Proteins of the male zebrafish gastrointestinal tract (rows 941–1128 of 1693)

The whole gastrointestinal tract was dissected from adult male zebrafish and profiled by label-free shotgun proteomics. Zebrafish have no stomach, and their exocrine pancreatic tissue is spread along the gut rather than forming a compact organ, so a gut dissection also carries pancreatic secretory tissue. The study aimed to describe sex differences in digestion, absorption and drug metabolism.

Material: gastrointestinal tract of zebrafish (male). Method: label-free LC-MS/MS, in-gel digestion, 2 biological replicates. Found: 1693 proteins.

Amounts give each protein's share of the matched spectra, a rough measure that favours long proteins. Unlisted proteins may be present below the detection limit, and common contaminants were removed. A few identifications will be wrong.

| rank | gene | protein id | name | abundance (ppm) |
| --- | --- | --- | --- | --- |
| 941 | rpl15 | Q6DHS3 | Ribosomal protein L15 | 250 |
| 942 | plg | F1Q890 | Plasminogen | 250 |
| 943 | prkcbb | Q7SY24 | Protein kinase C beta type | 250 |
| 944 | llgl2 | Q7SZE3 | LLGL scribble cell polarity complex component 2 | 250 |
| 945 | rasa1a | F1R3X3 | Ras GTPase-activating protein 1 | 250 |
| 946 | trip12 | F1RCR6 | E3 ubiquitin-protein ligase TRIP12 | 250 |
| 947 | rpl35 | Q8JHJ1 | Large ribosomal subunit protein uL29 | 250 |
| 948 | ftr82 | Q08CC1 | FinTRIM family, member 82 | 250 |
| 949 | slc51a | Q66I08 | Organic solute transporter subunit alpha | 250 |
| 950 | decr2 | Q6NV34 | Peroxisomal 2,4-dienoyl-CoA reductase [(3E)-enoyl-CoA-producing] | 250 |
| 951 | dnm2b | Q6P122 | dynamin GTPase | 250 |
| 952 | npc2 | Q9DGJ3 | NPC intracellular cholesterol transporter 2 | 250 |
| 953 | ltbp4 | A0AC58HV37 | Latent-transforming growth factor beta-binding protein 4 isoform X1 | 250 |
| 954 | ly97.3 | A0A2R8RTX1 | Cocaine-and amphetamine-regulated transcript protein-like 1 | 250 |
| 955 | grna.2 | A0AC58HXJ3 | Granulin 2 isoform X1 | 250 |
| 956 | arf2b | Q7ZUZ7 | ADP-ribosylation factor | 250 |
| 957 | gpd2 | F1Q555 | Glycerol-3-phosphate dehydrogenase, mitochondrial | 250 |
| 958 | mpx | A0A8M1P4H4 | Eosinophil peroxidase isoform 1 precursor | 250 |
| 959 | rab11al | A0AC58HFM5 | RAB11a, member RAS oncogene family, like isoform X1 | 250 |
| 960 | gldc | A0AC58JHF1 | Glycine dehydrogenase (Decarboxylating), mitochondrial isoform X1 | 250 |
| 961 | tspan2a | Q503H8 | Tetraspanin | 250 |
| 962 | poglut1 | Q32LR4 | Protein O-glucosyltransferase 1 | 250 |
| 963 | ckmb | A8E5L0 | creatine kinase | 250 |
| 964 | acsf2 | Q0P4F7 | Medium-chain acyl-CoA ligase ACSF2, mitochondrial | 250 |
| 965 | mogat2 | F1R0E7 | Acyltransferase | 250 |
| 966 | h3f3a | Q6PI20 | Histone H3.3 | 240 |
| 967 | LOC103910192 | A0AC58J0L9 | von Willebrand factor A domain-containing protein 7 isoform X1 | 240 |
| 968 | eif3m | Q7T3B0 | Eukaryotic translation initiation factor 3 subunit M | 240 |
| 969 | spink2.10 | A0A0R4ITM8 | Si:dkey-203a12.4 | 240 |
| 970 | snrpd1 | Q8JHH1 | Small nuclear ribonucleoprotein Sm D1 | 240 |
| 971 | ppp2r5eb | Q7ZUQ2 | Serine/threonine protein phosphatase 2A regulatory subunit | 240 |
| 972 | erap1b | A0A8M1PE71 | Aminopeptidase | 240 |
| 973 | gstt2 | Q7SXG6 | glutathione transferase | 240 |
| 974 | acaa1 | Q6GQN6 | 3-ketoacyl-CoA thiolase, peroxisomal | 240 |
| 975 | slc25a11 | Q6IQ89 | Mitochondrial 2-oxoglutarate/malate carrier protein | 240 |
| 976 | mtarc1 | Q58EJ9 | Mitochondrial amidoxime-reducing component 1 | 240 |
| 977 | ubqln4 | Q4G000 | Ubiquilin-4 | 240 |
| 978 | dhrs7 | Q0P3U1 | Dehydrogenase/reductase (SDR family) member 7 | 240 |
| 979 | arpc5a | Q803M7 | Actin-related protein 2/3 complex subunit 5 | 240 |
| 980 | dop1b | A0A8M6Z8M9 | Protein DOP1B | 240 |
| 981 | ttr | B8JLL8 | Transthyretin | 240 |
| 982 | ctsz | Q5XJD4 | Cathepsin Z | 240 |
| 983 | ctbs | Q504D9 | Di-N-acetylchitobiase | 240 |
| 984 | si:dkey-23k10.5 | A0A8M3ASZ0 | GTPase IMAP family member 8 isoform X1 | 240 |
| 985 | slc5a11 | Q5U3A9 | Sodium/myo-inositol cotransporter 2 | 240 |
| 986 | LOC141377165 | A0AC58H4H8 | Hyaluronan-binding protein 2-like isoform X1 | 240 |
| 987 | plin3 | F1QGJ3 | Perilipin | 240 |
| 988 | macrod1 | F6PBM1 | ADP-ribose glycohydrolase MACROD1 | 240 |
| 989 | gnsa | Q4V902 | N-acetylglucosamine-6-sulfatase | 240 |
| 990 | ipo11 | A0A286Y8U4 | Importin-11 | 240 |
| 991 | camk2b1 | A0A8M9QE37 | calcium/calmodulin-dependent protein kinase | 240 |
| 992 | eci2 | A0A8M1N0S4 | Enoyl-CoA delta isomerase 2 | 240 |
| 993 | fga | B8A5L6 | Fibrinogen alpha chain | 240 |
| 994 | abcd3a | Q803I6 | ATP-binding cassette sub-family D member 3 | 240 |
| 995 | tmem50a | Q803R8 | Tmem50a protein | 240 |
| 996 | retsat | Q5BLE8 | All-trans-retinol 13,14-reductase | 240 |
| 997 | nup210 | F1QC46 | Nuclear pore membrane glycoprotein 210 | 240 |
| 998 | zgc:103559 | Q5PR45 | allantoinase | 240 |
| 999 | med23 | Q5RIW8 | Mediator of RNA polymerase II transcription subunit 23 | 240 |
| 1000 | cops6 | A0AC58H6A9 | COP9 signalosome complex subunit 6 isoform X1 | 240 |
| 1001 | si:ch211-240l19.7 | A0AC58J8M0 | Uncharacterized protein isoform X1 | 230 |
| 1002 | tmem182a | Q5CZV0 | Transmembrane protein 182 | 230 |
| 1003 | si:ch73-236c18.7 | A0AC58G360 | Protein NLRC3 isoform X1 | 230 |
| 1004 | aldh3b1 | Q7ZU10 | Aldehyde dehydrogenase | 230 |
| 1005 | sod2 | Q6P980 | Superoxide dismutase | 230 |
| 1006 | atl3 | Q5XJ96 | Atlastin-3 | 230 |
| 1007 | aclya | A0A8M1N0U7 | ATP-citrate synthase | 230 |
| 1008 | hmgcl | Q7ZV32 | hydroxymethylglutaryl-CoA lyase | 220 |
| 1009 | zgc:172090 | A8WFZ9 | GTPase IMAP family member 8 | 220 |
| 1010 | mylpfa | O93409 | Myosin regulatory light chain 2, skeletal muscle isoform A | 220 |
| 1011 | rtn1a | Q4G5V7 | Reticulon | 220 |
| 1012 | si:ch211-212d10.1 | A0AC58IHY4 | Mast cell protease 2 isoform X1 | 220 |
| 1013 | si:dkey-4e7.3 | A0A8M2BES5 | Uncharacterized protein isoform X1 | 220 |
| 1014 | pa2g4a | Q8AW82 | Novel protein similar to human proliferation-associated 2G4 protein (PA2G4) | 220 |
| 1015 | ppm1bb | A0A8M2B2A8 | Protein phosphatase 1B | 220 |
| 1016 | lamb1b | F1REL9 | Laminin subunit beta-1b precursor | 220 |
| 1017 | ndufa2 | Q4VBI5 | NADH dehydrogenase [ubiquinone] 1 alpha subcomplex subunit 2 | 220 |
| 1018 | calr | F1Q8W8 | Calreticulin | 220 |
| 1019 | hnrnpm | F1R2E0 | Heterogeneous nuclear ribonucleoprotein M | 220 |
| 1020 | st13 | Q6NX98 | Hsc70-interacting protein | 220 |
| 1021 | cox4i1l | F1R6I1 | Cytochrome c oxidase subunit 4 | 220 |
| 1022 | arhgap18 | A0AC58I7B0 | Rho GTPase-activating protein 18 isoform X1 | 210 |
| 1023 | wu:fb66f08 | A0A8M1NHL5 | Thyroxine-binding globulin | 210 |
| 1024 | bpnt1 | A0A0R4IHR0 | 3'(2'),5'-bisphosphate nucleotidase 1 | 210 |
| 1025 | cmc1 | A0A2R8Q586 | COX assembly mitochondrial protein | 210 |
| 1026 | arcn1b | Q7ZU89 | Coatomer subunit delta | 210 |
| 1027 | rbm47 | A0A8M1NHK4 | RNA-binding protein 47 | 210 |
| 1028 | slc30a1a | A0A8M2B789 | Zinc transporter 1a isoform X1 | 210 |
| 1029 | tgfbi | Q7T1R2 | Transforming growth factor-beta-induced protein ig-h3 | 210 |
| 1030 | LOC103909810 | A0A8M3ANV7 | von Willebrand factor A domain-containing protein 5A | 210 |
| 1031 | pklr | Q7SXK3 | Pyruvate kinase | 210 |
| 1032 | fermt2 | F1Q8X5 | Fermitin family homolog 2 | 210 |
| 1033 | esyt1b | A0A8N7T8M6 | Extended synaptotagmin-1 isoform X1 | 210 |
| 1034 | rilp | E7F6M9 | RILP-like protein 2 | 210 |
| 1035 | ccdc47 | Q66I12 | PAT complex subunit CCDC47 | 210 |
| 1036 | mvp | Q6P3L0 | Major vault protein | 210 |
| 1037 | tmem45b | Q6P0S3 | Transmembrane protein 45B | 210 |
| 1038 | a1cf | A0AB32TZ00 | APOBEC1 complementation factor | 210 |
| 1039 | anp32a | Q7ZUP0 | Acidic leucine-rich nuclear phosphoprotein 32 family member A | 210 |
| 1040 | banf1 | Q6P026 | Barrier-to-autointegration factor | 210 |
| 1041 | mogs | A0AC58JCS0 | Mannosyl-oligosaccharide glucosidase isoform X1 | 210 |
| 1042 | got2b | Q7ZWF5 | Aspartate aminotransferase | 210 |
| 1043 | chs1 | E7F1A0 | chitin synthase | 210 |
| 1044 | gak | A0A0R4IWM3 | Cyclin-G-associated kinase | 210 |
| 1045 | ndufa5 | Q5BJA2 | NADH dehydrogenase [ubiquinone] 1 alpha subcomplex subunit 5 | 210 |
| 1046 | s100a10a | Q5XJJ5 | Protein S100 | 210 |
| 1047 | myl6 | F1QWU4 | Myosin light polypeptide 6 isoform X1 | 210 |
| 1048 | l2hgdh | B8A6D3 | L-2-hydroxyglutarate dehydrogenase, mitochondrial | 210 |
| 1049 | h2ax | Q7ZUY3 | Histone H2AX | 210 |
| 1050 | drg1 | Q7T340 | Developmentally-regulated GTP-binding protein 1 | 210 |
| 1051 | fam91a1 | Q6TEP1 | Protein FAM91A1 | 210 |
| 1052 | atad3 | Q6NZU8 | ATPase family AAA domain containing 3 | 210 |
| 1053 | dhdh.1 | Q7T379 | Trans-1,2-dihydrobenzene-1,2-diol dehydrogenase | 210 |
| 1054 | pafah1b3 | Q7ZTU4 | Platelet-activating factor acetylhydrolase IB subunit alpha1 | 210 |
| 1055 | ric8b | Q6DRJ9 | Chaperone Ric-8B | 210 |
| 1056 | cyp46a1.3 | A0AC58I4Y0 | Cytochrome P450 46A1.3 isoform X1 | 210 |
| 1057 | vat1 | Q8JFV8 | Synaptic vesicle membrane protein VAT-1 homolog | 210 |
| 1058 | arhgef2a | A0AB13A992 | Rho guanine nucleotide exchange factor 2 | 210 |
| 1059 | ctcf | A0AC58HT24 | Transcriptional repressor CTCF isoform X1 | 210 |
| 1060 | cct8 | A0A0R4IJT8 | T-complex protein 1 subunit theta | 210 |
| 1061 | ptcd3 | Q32LU7 | Small ribosomal subunit protein mS39 | 210 |
| 1062 | c3a.2 | Q3MU74 | Complement C3 | 210 |
| 1063 | lmna | Q90XD7 | Lamin | 210 |
| 1064 | ppp6r2a | Q5RGI5 | Protein phosphatase 6, regulatory subunit 2a | 210 |
| 1065 | hip1 | F1R6L2 | Huntingtin-interacting protein 1 | 210 |
| 1066 | bdh2 | Q561X9 | Dehydrogenase/reductase SDR family member 6 | 210 |
| 1067 | ly75 | F1QS24 | Lymphocyte antigen 75 | 210 |
| 1068 | glb1 | Q56A50 | Beta-galactosidase | 210 |
| 1069 | arpc4 | Q6NZZ2 | Actin-related protein 2/3 complex subunit 4 | 210 |
| 1070 | ctnnd1 | A0A8M9Q686 | Catenin delta-1 isoform X1 | 210 |
| 1071 | prss59 | F1Q7G9 | Serine protease 16 | 200 |
| 1072 | tfpil | E7FAB1 | Uncharacterized protein LOC322379 precursor | 200 |
| 1073 | iars1 | A0A8N7UZX0 | Isoleucine--tRNA ligase, cytoplasmic | 200 |
| 1074 | ssbp1 | B8A5I7 | Single-stranded DNA-binding protein, mitochondrial | 200 |
| 1075 | umps | B8JLL1 | Uridine 5'-monophosphate synthase | 200 |
| 1076 | tpp2 | R4GDQ0 | Tripeptidyl-peptidase 2 | 200 |
| 1077 | cahz | Q92051 | Carbonic anhydrase | 200 |
| 1078 | slc16a10 | A1L1W9 | Monocarboxylate transporter 10 | 200 |
| 1079 | syngr2a | A1L1F7 | Synaptogyrin | 200 |
| 1080 | phkb | F1Q6F0 | Phosphorylase b kinase regulatory subunit | 200 |
| 1081 | pi4kaa | A0A8M3AWF4 | Phosphatidylinositol 4-kinase alpha | 200 |
| 1082 | adpgk | A0AC58IVE4 | ADP-dependent glucokinase isoform X1 | 200 |
| 1083 | kif5ba | A0A8M2BJ79 | Kinesin-like protein | 200 |
| 1084 | gdpd3b | A0A8M6Z9C9 | Lysophospholipase D GDPD1 | 200 |
| 1085 | chchd6b | A0A8M2BFY9 | Coiled-coil-helix-coiled-coil-helix domain containing 6b isoform X1 | 200 |
| 1086 | mtdha | A0A2R8QJH1 | Metadherin a | 200 |
| 1087 | adssl | A0A8M1P7Y0 | Adenylosuccinate synthetase | 200 |
| 1088 | cog5 | A0A2R8RQB0 | Conserved oligomeric Golgi complex subunit 5 | 200 |
| 1089 | col4a5 | A0AC58FXL4 | Collagen alpha-5(IV) chain isoform X1 | 200 |
| 1090 | ywhaqa | Q7ZUM0 | Tyrosine 3-monooxygenase/tryptophan 5-monooxygenase activation protein, theta polypeptide a | 200 |
| 1091 | myg1 | A0A140LG01 | Myg1 exonuclease | 200 |
| 1092 | ppp2cb | Q803G3 | Serine/threonine-protein phosphatase | 200 |
| 1093 | atp6v0d1 | Q6PGV1 | V-type proton ATPase subunit d 1 | 200 |
| 1094 | smfn | F1QNX9 | Oligoribonuclease, mitochondrial | 200 |
| 1095 | nckap1 | B0S6R1 | Nck-associated protein 1 | 200 |
| 1096 | fryl | A0AC58I3F5 | Protein furry homolog-like isoform X1 | 200 |
| 1097 | apobb.2 | A0A8M1RMK1 | Apolipoprotein B-100 | 200 |
| 1098 | psmc2 | Q7T3B1 | 26S proteasome regulatory subunit 7 | 200 |
| 1099 | hspa4a | Q7ZU46 | Heat shock 70 kDa protein 4a | 200 |
| 1100 | tspan31 | Q7ZUB3 | Tetraspanin-31 | 200 |
| 1101 | snx9b | A0A8M9PBT0 | Sorting nexin | 200 |
| 1102 | parp4 | A0A8M6Z886 | Poly [ADP-ribose] polymerase | 200 |
| 1103 | si:ch211-107o10.3 | A0A8M2BG52 | Uncharacterized protein isoform X1 | 200 |
| 1104 | gpx1a | A0A8M1N370 | Glutathione peroxidase | 200 |
| 1105 | dcn | Q803T1 | Decorin | 200 |
| 1106 | cltcb | A0A8M2B3R2 | Clathrin heavy chain | 200 |
| 1107 | smyd5 | F1RET2 | Protein-lysine N-trimethyltransferase SMYD5 | 200 |
| 1108 | rfc5 | Q6DRK4 | Activator 1 subunit 5 | 200 |
| 1109 | armh3 | Q6PGW3 | Armadillo-like helical domain-containing protein 3 | 200 |
| 1110 | mtch2 | Q9PUL9 | Mitochondrial carrier homolog 2 | 200 |
| 1111 | alp3 | A0AC58H9U2 | Alkaline phosphatase, tissue-nonspecific isozyme isoform X1 | 200 |
| 1112 | zgc:136318 | Q1LWZ1 | Granulin 1 | 200 |
| 1113 | fdps | Q4V916 | Farnesyl pyrophosphate synthase | 200 |
| 1114 | psme3 | Q7ZU20 | Proteasome activator complex subunit 3 | 200 |
| 1115 | rida | Q6AXL2 | 2-iminobutanoate/2-iminopropanoate deaminase | 200 |
| 1116 | srprb | Q6DGW3 | Signal recognition particle receptor subunit beta | 200 |
| 1117 | sult1st6 | Q6DHH8 | Sulfotransferase | 200 |
| 1118 | get3 | Q6IQE5 | ATPase GET3 | 200 |
| 1119 | mtx2 | Q6WFZ4 | Metaxin-2 | 200 |
| 1120 | rbp2a | Q8UVG6 | Cellular retinol-binding protein type II | 200 |
| 1121 | msmbl | A0AB13A7F1 | Prostate-associated microseminoprotein | 200 |
| 1122 | ptbp1a | Q503D3 | Polypyrimidine tract-binding protein 1 | 200 |
| 1123 | fermt1 | A0AC58I6D8 | Fermitin family homolog 1 | 200 |
| 1124 | dpm1 | Q6DEJ9 | Dolichol-phosphate mannosyltransferase subunit 1 | 200 |
| 1125 | pfkfb1 | A2AR70 | 6-phosphofructo-2-kinase/fructose-2, 6-bisphosphatase 1 isoform X1 | 200 |
| 1126 | tcnba | A2BFT0 | Similar to Transcobalamin-1 (Transcobalamin I) (TCI) (TC I) | 200 |
| 1127 | mogat3b | A2BHM7 | Acyltransferase | 200 |
| 1128 | rps14 | Q6PBW3 | Small ribosomal subunit protein uS11 | 200 |